Uncharacterized protein HVO_1289 (HVO_1289), Haloferax volcanii

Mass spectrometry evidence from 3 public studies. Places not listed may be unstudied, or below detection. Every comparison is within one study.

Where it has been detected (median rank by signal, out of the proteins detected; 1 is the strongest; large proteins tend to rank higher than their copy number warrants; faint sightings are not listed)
- cultured cells: no. 100 of 2100 (2 studies, 42 to 170)

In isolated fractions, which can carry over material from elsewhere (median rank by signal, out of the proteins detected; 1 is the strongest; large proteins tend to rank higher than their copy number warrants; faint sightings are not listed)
- cultured cells, soluble fraction: no. 17 of 2200 (1 study)
- cultured cells, membranes: no. 130 of 2200 (1 study)